Mus musculus Spata19 – Spermatogenesis-associated protein 19, mitochondrial [Q9DAQ9]

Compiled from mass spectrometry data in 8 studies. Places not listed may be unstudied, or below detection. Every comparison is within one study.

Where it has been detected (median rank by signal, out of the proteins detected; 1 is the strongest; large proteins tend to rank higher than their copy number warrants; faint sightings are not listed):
round spermatids [no. 1800 of 5200 (1 study)]
testis [no. 1900 of 5200 (3 studies, 1200 to 2300)]
sperm [no. 2000 of 4600 (2 studies, 1400 to 2600)]

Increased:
round spermatids vs late diplotene spermatocytes, in sorted male germ cells from mouse testis: quantified only in Round spermatids (n=3)

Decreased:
Mov10l1 conditional knockout vs littermate control, in testes of adult mice: 3.6x (n=5)

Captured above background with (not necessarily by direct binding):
FLAG knock-in pull-down vs control pull-down, in anti-FLAG pull-downs from testis of adult mice: quantified only in FLAG knock-in (n=2)